## HOM2 Aspartate-semialdehyde dehydrogenase, Saccharomyces cerevisiae

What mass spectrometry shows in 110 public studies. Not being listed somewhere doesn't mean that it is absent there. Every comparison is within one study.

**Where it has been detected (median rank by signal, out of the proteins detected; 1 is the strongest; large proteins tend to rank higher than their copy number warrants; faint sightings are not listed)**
cultured cells [#190 of 2800 (95 studies, middle half 140 to 250)]
colonies [#250 of 2500 (1 study)]
meiotic cells [#340 of 2600 (1 study)]
yeast bread (Triticum aestivum with Saccharomyces cerevisiae) [#530 of 1400 (1 study)]

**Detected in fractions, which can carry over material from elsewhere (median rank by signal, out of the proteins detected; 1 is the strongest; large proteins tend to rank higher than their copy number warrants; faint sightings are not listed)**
cultured cells, cytosol [#87 of 2600 (1 study)]
cultured cells, 12,000 g pellet [#190 of 3600 (1 study)]
cultured cells, 24,000 g pellet [#200 of 3400 (1 study)]
cultured cells, soluble fraction [#170 of 2200 (4 studies, 130 to 190)]
cultured cells, 3,000 g pellet [#230 of 3900 (1 study)]
cultured cells, 6,000 g pellet [#240 of 4000 (1 study)]
cultured cells, 1,000 g pellet [#250 of 3900 (1 study)]
cultured cells, insoluble fraction [#320 of 3000 (2 studies, 300 to 340)]
cultured cells, mitochondria [#370 of 3300 (2 studies, 300 to 430)]
cultured cells, 78,000 g pellet [#360 of 2800 (1 study)]
cultured cells, monosome fraction F1 [#240 of 1000 (1 study)]
cultured cells, polysome fraction F2 (disomes) [#250 of 920 (1 study)]
cultured cells, ribosomes [#390 of 1900 (1 study)]
cultured cells, vacuoles [#400 of 2000 (1 study)]
cultured cells, nucleus [#670 of 3400 (2 studies, 570 to 770)]
cultured cells, chromatin [#1000 of 4600 (1 study)]

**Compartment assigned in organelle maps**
cytosol [yeast cells]

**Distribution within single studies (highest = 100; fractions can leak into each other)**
fractions of cultured cells: whole 100, carbonate-washed membranes 12, crude membranes 10, ER membranes, Rtn1 immunoisolation 3
fractions of cultured cells: 100 kDa filter retentate 100, 50 kDa filter retentate 36, 30 kDa filter retentate 7
fractions of cultured cells: cytosol 100, 3,000 g pellet 28, 1,000 g pellet 23, 12,000 g pellet 21, down to 78,000 g pellet 8

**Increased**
tryptophan-lacking vs tryptophan-containing medium, both in hydroxyurea [ymr1∆ inp53∆ mutant Saccharomyces cerevisiae cells]: 1.7-fold (n=3)
42 °C for 60 min vs 25 °C, Hsf1-depleted Msn2/4-deleted cells [Saccharomyces cerevisiae cells]: 1.5-fold (n=3)
Hsf1 depletion with Msn2/Msn4 deletion vs wild type, at 37 °C for 60 min [Saccharomyces cerevisiae cells]: 1.7-fold (n=3)
pho81 deletion vs wild type, both under phosphate starvation [Saccharomyces cerevisiae W303-derived yeast cells]: 1.9-fold (n=3)
atg13 pho81 double deletion vs wild type, both under phosphate starvation [Saccharomyces cerevisiae W303-derived yeast cells]: 1.7-fold (n=3)
desiccated and rehydrated soluble fraction vs total lysate [clarified lysate of Saccharomyces cerevisiae BY4742 cells from log-phase culture]: 2.5-fold (n=3)
prior heat shock vs no heat shock, 1 h glucose starvation [haploid Saccharomyces cerevisiae cells grown in SCD medium]: 1.7-fold (n=4)

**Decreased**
tunicamycin (4 h) vs untreated [wild-type Saccharomyces cerevisiae cells grown in SCD medium]: 1.6-fold (n=4)
12 °C vs 30 °C [Saccharomyces cerevisiae bioethanol strain Ethanol Red grown in anaerobic glucose-limited chemostats]: 2.3-fold (n=3)
37 °C for 60 min vs 25 °C, wild type [Saccharomyces cerevisiae cells]: 1.5-fold (n=3)
0.45 mM H2O2 (15 min) vs untreated, monosome fraction [sucrose gradient fractions of formaldehyde-crosslinked cytoplasmic extracts from Saccharomyces cerevisiae BY4741 cells]: 2-fold (n=4)
10 mM 3-AT (15 min) vs untreated, monosome fraction [sucrose gradient fractions of formaldehyde-crosslinked cytoplasmic extracts from Saccharomyces cerevisiae BY4741 cells]: 2.3-fold (n=4)

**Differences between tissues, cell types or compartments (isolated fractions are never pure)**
pellet vs supernatant fraction, unstressed [high-speed sedimentation fractions of cross-linked lysate of Saccharomyces cerevisiae cells expressing Myc-tagged Tpk3]: 53-fold lower (n=3)
Elo3-isolated ER membranes vs whole cell lysate [Saccharomyces cerevisiae cells expressing Elo3 bait grown in SCD complete medium]: 8.1-fold lower (n=3)
Rtn1-isolated ER membranes vs whole cell lysate [Saccharomyces cerevisiae cells expressing Rtn1 bait grown in SCD complete medium]: 9.3-fold lower (n=3)